# SURF6 Surfeit locus protein 6 in Homo sapiens [O75683] (entries 1 to 207 of 623)

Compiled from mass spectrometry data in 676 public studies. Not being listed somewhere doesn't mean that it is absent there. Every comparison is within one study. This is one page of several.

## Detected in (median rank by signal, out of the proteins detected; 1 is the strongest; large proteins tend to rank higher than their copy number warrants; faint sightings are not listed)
- RMG-1 cells — no. 510 of 2500 (1 study)
- CHME3 cells — no. 720 of 3800 (1 study)
- VL-17A cells — no. 1100 of 6100 (1 study)
- valve interstitial cells — no. 1200 of 7600 (1 study)
- KM12L4a cells — no. 1100 of 5600 (1 study)
- HaCaT cells (Homo sapiens with Human alphaherpesvirus 1) — no. 1100 of 5800 (1 study)
- KCNR cells — no. 1400 of 8700 (1 study)
- embryoid bodies — no. 1300 of 7200 (1 study)
- iPSC-derived dopaminergic neurons — no. 1500 of 8800 (1 study)
- Mast97 cells — no. 1500 of 8700 (1 study)
- KYSE-270 cells — no. 1500 of 8300 (1 study)
- MUTZ-3 cells — no. 1100 of 4200 (1 study)
- N/TERT-1 keratinocytes — no. 1400 of 6900 (1 study)
- 293T cells (Homo sapiens with Severe acute respiratory syndrome coronavirus 2) — no. 1500 of 7600 (1 study)
- hematopoietic stem cells — no. 1000 of 3500 (1 study)
- 293T cells — no. 1500 of 7600 (1 study)
- MD55A3 cells — no. 1500 of 7700 (1 study)
- SNU-C5 cells (Homo sapiens with Escherichia coli) — no. 1700 of 9100 (1 study)
- BT-20 cells — no. 1600 of 8100 (1 study)
- fibroblasts (Homo sapiens with Human betaherpesvirus 5) — no. 1500 of 6900 (1 study)
- RKO cells — no. 1400 of 5200 (9 studies, middle half 980 to 1700)
- MAST109 cells — no. 1800 of 8700 (1 study)
- HSC-6 cells — no. 1100 of 3200 (1 study)
- Huh7 cells (Homo sapiens with Severe acute respiratory syndrome coronavirus 2) — no. 1500 of 5900 (2 studies, 1400 to 1500)
- BLM cells — no. 1700 of 7700 (1 study)
- SNU-C5 cells — no. 1700 of 8000 (1 study)
- gastric cancer cell lines — no. 1700 of 7500 (1 study)
- HEK293A cells — no. 1300 of 4400 (1 study)
- CD4+ T cells — no. 1700 of 7700 (1 study)
- SCC-25 cells — no. 1100 of 3300 (1 study)
- HaCaT cells — no. 1400 of 4900 (6 studies, 970 to 2400)
- GP2d cells — no. 1600 of 6200 (1 study)
- A431 cells — no. 1800 of 8000 (2 studies, 1200 to 2400)
- Burkitt lymphoma tumor — no. 1400 of 4900 (1 study)
- LNCaP AI cells — no. 1700 of 6700 (1 study)
- A375 cells — no. 1600 of 6200 (10 studies, middle half 1400 to 2200)
- 1BR3-hTERT cells — no. 1800 of 7400 (1 study)
- RCC4 cells — no. 1600 of 6300 (1 study)
- embryonic stem cells — no. 1700 of 7100 (6 studies, 1200 to 3000)
- breast — no. 1600 of 5900 (1 study)
- prostate cancer cells — no. 1800 of 7100 (3 studies, 690 to 2500)
- trophectoderm-like cells — no. 2000 of 8600 (1 study)
- SK-MEL-147 cells — no. 1900 of 8000 (1 study)
- foreskin fibroblasts — no. 1900 of 7200 (1 study)
- HD-MB03 cells — no. 1400 of 4300 (2 studies, 1400 to 1500)
- RC-K8 cells — no. 2000 of 7800 (1 study)
- KM12C cells — no. 1800 of 6800 (1 study)
- HFFF2 cells — no. 1800 of 6700 (1 study)
- substantia nigra — no. 890 of 1600 (1 study)
- T-ALL cells — no. 1900 of 7500 (1 study)
- mesenchymal stem cells — no. 1900 of 6900 (2 studies, 1100 to 2600)
- NCI-H1568 cells — no. 1900 of 7200 (1 study)
- metastatic pancreatic ductal adenocarcinoma tumor — no. 1900 of 7000 (1 study)
- bone marrow plasma cells — no. 1700 of 5900 (1 study)
- GSC456 glioblastoma stem cells — no. 1900 of 7000 (1 study)
- H460 cells — no. 1800 of 6500 (1 study)
- imBMEP-A cells — no. 1400 of 3500 (1 study)
- colon organoids — no. 2000 of 7500 (1 study)
- A549 cells (Homo sapiens with Simian adenovirus Y25 with Severe acute respiratory syndrome coronavirus 2) — no. 1900 of 6400 (1 study)
- urothelial cells — no. 2000 of 7500 (1 study)
- NCI-H1975 cells — no. 2100 of 7900 (1 study)
- Huh7 cells (Homo sapiens with MERS coronavirus) — no. 1900 of 6900 (1 study)
- KM12SM cells — no. 1900 of 6700 (1 study)
- LM2 cells — no. 2000 of 7400 (1 study)
- OVCAR-8 cells — no. 1900 of 6600 (1 study)
- proximal tubular epithelial cells — no. 1900 of 6400 (1 study)
- MCF7 and T47D cells — no. 2100 of 7400 (1 study)
- urothelial cells (Homo sapiens with BK polyomavirus) — no. 2100 of 7500 (1 study)
- K562 cells — no. 1900 of 6200 (19 studies, middle half 1700 to 3000)
- MDA-MB-435 cells — no. 1100 of 2000 (1 study)
- SK-MEL-2 cells — no. 2000 of 6600 (1 study)
- MO3.13 cells — no. 1000 of 1700 (1 study)
- PLB-985 cells — no. 1900 of 5900 (1 study)
- UM-UC-3 cells — no. 1800 of 5200 (1 study)
- renal proximal tubular epithelial cells — no. 2200 of 7500 (1 study)
- IMR-90 cells — no. 2200 of 7500 (1 study)
- DAOY cells — no. 2200 of 7000 (1 study)
- BE(2)-C cells — no. 2200 of 7400 (1 study)
- SK-BR-3 cells — no. 1900 of 5700 (2 studies, 1000 to 2900)
- HT-1080 cells — no. 2100 of 6600 (4 studies, 1800 to 2600)
- OMM2.3 cells — no. 1500 of 3300 (1 study)
- HFFF2 cells (Homo sapiens with Human betaherpesvirus 5) — no. 2200 of 6800 (1 study)
- Caco-2 cells — no. 1900 of 5200 (3 studies, 1500 to 2400)
- HEK293 cells — no. 2100 of 6600 (37 studies, middle half 1500 to 2500)
- ovarian tumor — no. 2400 of 8100 (2 studies, 1300 to 3400)
- cultured breast cell line — no. 2200 of 6900 (1 study)
- Flp-In 293 cells — no. 2300 of 7700 (1 study)
- A549 cells (Homo sapiens with Severe acute respiratory syndrome coronavirus 2) — no. 2100 of 6000 (2 studies, 2000 to 2100)
- HL-60 cells — no. 2000 of 5700 (3 studies, 1600 to 3200)
- UT-7 cells — no. 2000 of 5900 (1 study)
- AsPC-1 cells — no. 2200 of 6700 (1 study)
- renal proximal tubular epithelial cells (Homo sapiens with BK polyomavirus) — no. 2300 of 7500 (1 study)
- SEM cells — no. 2400 of 8100 (1 study)
- SIG-M5 cells — no. 2100 of 5800 (1 study)
- neurons — no. 2000 of 5800 (1 study)
- HFFF-TERT fibroblasts (Homo sapiens with human cytomegalovirus) — no. 2300 of 7300 (1 study)
- tumor — no. 2100 of 6200 (1 study)
- AC16 cells (Homo sapiens with Severe acute respiratory syndrome coronavirus 2) — no. 1800 of 4400 (1 study)
- MCF-7 cells — no. 2200 of 6400 (19 studies, middle half 1700 to 3100)
- Flp-In T-REx 293 cells — no. 2500 of 8300 (1 study)
- kidney tubular epithelial cells — no. 2600 of 9200 (1 study)
- 1411H cells — no. 1300 of 2100 (1 study)
- epidermis — no. 1400 of 2600 (1 study)
- EBC-1 cells — no. 2300 of 7100 (1 study)
- osteosarcoma cells — no. 2300 of 7100 (1 study)
- SU.86.86 cells — no. 2500 of 7900 (1 study)
- MelJuSo cells — no. 2000 of 5000 (2 studies, 1800 to 2200)
- SH-SY5Y cells — no. 2400 of 7500 (11 studies, middle half 1900 to 3000)
- double-positive cells — no. 2200 of 5800 (1 study)
- Caco-2 cells (Homo sapiens with Severe acute respiratory syndrome coronavirus 2) — no. 2000 of 5100 (4 studies, 1400 to 2200)
- induced pluripotent stem cells — no. 2400 of 7300 (15 studies, middle half 1900 to 4300)
- OCI-AML2 cells — no. 2100 of 5200 (2 studies, 1400 to 2700)
- KG-1 cells — no. 2200 of 6000 (1 study)
- tumor pericytes — no. 2100 of 5600 (1 study)
- fibroblasts (Homo sapiens with human cytomegalovirus) — no. 2300 of 6600 (1 study)
- JeKo-1 cells — no. 2100 of 5500 (1 study)
- colorectal cancer organoids — no. 2300 of 6300 (2 studies, 1100 to 3500)
- NCI-H929 cells — no. 2700 of 8500 (1 study)
- HepG2 cells — no. 2400 of 7000 (16 studies, middle half 1900 to 3000)
- Huh7 cells — no. 2500 of 7500 (8 studies, middle half 1900 to 3100)
- SK-N-SH cells (Homo sapiens with Severe acute respiratory syndrome coronavirus 2) — no. 2000 of 4600 (1 study)
- ECRF24 cells — no. 1700 of 3300 (1 study)
- NALM-6 cells — no. 2600 of 8100 (1 study)
- SW1990 cells — no. 2500 of 7000 (1 study)
- giant cell tumor of bone cells — no. 2500 of 7000 (1 study)
- OKF6/TERT1 cells — no. 1900 of 4100 (1 study)
- pancreas — no. 2200 of 5400 (2 studies, 1700 to 2600)
- SK-MEL-28 cells — no. 2500 of 7000 (2 studies, 2200 to 2800)
- HT-29 cells — no. 2600 of 7500 (5 studies, 1100 to 3500)
- Calu-3 cells — no. 2600 of 7400 (2 studies, 1600 to 3600)
- LNCaP cells — no. 2400 of 6300 (5 studies, 1200 to 4400)
- T24 cells — no. 2600 of 7700 (2 studies, 2600 to 2700)
- MIA PaCa-2 cells — no. 2300 of 6100 (8 studies, middle half 1900 to 2800)
- LS180 cells — no. 3200 of 11000 (1 study)
- MDA-MB-231 cells — no. 2300 of 5600 (22 studies, middle half 1900 to 2900)
- H9 embryonic stem cells — no. 2000 of 4600 (1 study)
- 3D bone model — no. 1800 of 3300 (1 study)
- HSMM-C3 cells — no. 2000 of 4100 (1 study)
- MOLT-4 cells — no. 2300 of 5600 (2 studies, 2000 to 2500)
- HGEK-16 gingival keratinocytes — no. 1700 of 3100 (1 study)
- OCI-Ly1 cells — no. 2700 of 7900 (1 study)
- JJN-3 cells — no. 2800 of 8400 (1 study)
- AML blasts — no. 2300 of 5800 (2 studies, 1400 to 3300)
- synovial fibroblasts — no. 2000 of 4100 (2 studies, 780 to 3100)
- naive pluripotent stem cells — no. 2000 of 4300 (1 study)
- MM6 cells — no. 2400 of 5900 (1 study)
- KG-1a cells — no. 2400 of 6000 (1 study)
- HCT116 cells — no. 2400 of 6100 (22 studies, middle half 1900 to 2700)
- soleus muscle — no. 2400 of 5800 (1 study)
- THP-1 macrophages (Homo sapiens with Vaccinia virus) — no. 2600 of 7200 (1 study)
- QBI-293 cells — no. 2600 of 7000 (1 study)
- MEL202 R625G-DEG cells — no. 2800 of 7900 (1 study)
- OCI-AML5 cells — no. 2400 of 5900 (1 study)
- A549 cells (Homo sapiens with Human adenovirus C serotype 5) — no. 2400 of 5600 (1 study)
- telencephalic organoids — no. 2400 of 5900 (1 study)
- A549-ACE2 cells (Homo sapiens with Severe acute respiratory syndrome coronavirus 2) — no. 2400 of 5700 (3 studies, 2000 to 3300)
- A549 cells — no. 2600 of 6700 (18 studies, middle half 1900 to 2800)
- AMO-1 cells — no. 2000 of 3900 (2 studies, 1100 to 2800)
- U2OS cells — no. 2600 of 6700 (10 studies, middle half 1500 to 3000)
- iPSC-derived retinal pigment epithelium — no. 2700 of 7600 (1 study)
- CD34+ hematopoietic stem/progenitor cells — no. 2600 of 7000 (1 study)
- skin tumor — no. 2500 of 6500 (1 study)
- WM239A cells — no. 2700 of 7200 (1 study)
- neural progenitor cells — no. 2700 of 7300 (3 studies, 2600 to 4000)
- SK-N-SH cells — no. 1800 of 3300 (1 study)
- LP-1 cells — no. 2900 of 8100 (1 study)
- 1321N1 cells — no. 3300 of 11000 (1 study)
- OCI-AML3 cells — no. 2300 of 5200 (2 studies, 1600 to 3000)
- T-REx-293 cells — no. 2700 of 7100 (2 studies, 2300 to 3000)
- K029A cells — no. 2600 of 6600 (1 study)
- SW480 and SW620 cells — no. 1900 of 3700 (1 study)
- HEL cells — no. 2400 of 5500 (1 study)
- BT-549 cells — no. 2500 of 5900 (4 studies, 2200 to 2600)
- hESC-derived organoids — no. 2700 of 7200 (1 study)
- keratinocytes — no. 2100 of 4200 (2 studies, 1800 to 2400)
- A549 cells (Homo sapiens with Influenza A virus) — no. 2700 of 7100 (4 studies, 1300 to 3300)
- MCF10A cells — no. 2700 of 6800 (6 studies, 1700 to 3400)
- blastocyst — no. 2500 of 5800 (1 study)
- THP-1 cells — no. 2500 of 6100 (10 studies, middle half 2100 to 2900)
- Patu-T cells — no. 1700 of 2800 (1 study)
- KMS-34 cells — no. 2200 of 4700 (1 study)
- A-498 cells — no. 2800 of 7400 (1 study)
- colon cancer cells — no. 2500 of 6100 (1 study)
- ovarian clear cell carcinoma cells — no. 2500 of 6100 (1 study)
- HAP1 cells — no. 2800 of 7100 (9 studies, middle half 2500 to 3000)
- Mono-Mac-6 cells — no. 2500 of 6000 (1 study)
- TIG-3 cells — no. 2700 of 6700 (1 study)
- HFFF-TERT fibroblasts (Homo sapiens with Human betaherpesvirus 5) — no. 2700 of 7000 (2 studies, 1900 to 3600)
- Hs 578T cells — no. 2500 of 5600 (2 studies, 1600 to 3300)
- fibroblasts — no. 2800 of 7000 (4 studies, 2000 to 3100)
- SK-OV-3 cells — no. 1700 of 2800 (2 studies, 1100 to 2400)
- intrahepatic cholangiocarcinoma cell lines — no. 1700 of 2700 (1 study)
- SKM-1 cells — no. 2600 of 6000 (1 study)
- WM-266-4 cells — no. 1600 of 2500 (1 study)
- bone marrow mesenchymal stem cells — no. 2800 of 7100 (1 study)
- 22Rv1 cells — no. 2400 of 5200 (5 studies, 1000 to 3600)
- U-937 cells — no. 2600 of 6100 (4 studies, 1500 to 3100)
- HEL92.1.7 cells — no. 2600 of 5800 (1 study)
- A549-hACE2 cells (Homo sapiens with Severe acute respiratory syndrome coronavirus 2) — no. 2800 of 6700 (1 study)
- KM12 cells — no. 2500 of 5500 (2 studies, 1200 to 3800)
- A549-ACE2 cells — no. 2500 of 5700 (3 studies, 2400 to 3100)
- cultured cancer cells — no. 3100 of 8300 (1 study)
- cancer cell lines — no. 2800 of 6900 (2 studies, 2600 to 3000)
- Ewing sarcoma cells — no. 2900 of 7300 (1 study)
- skin — no. 2300 of 4700 (1 study)
- RPMI-8226 cells — no. 2700 of 6200 (2 studies, 1100 to 4300)
- HPAC cells — no. 2700 of 6100 (1 study)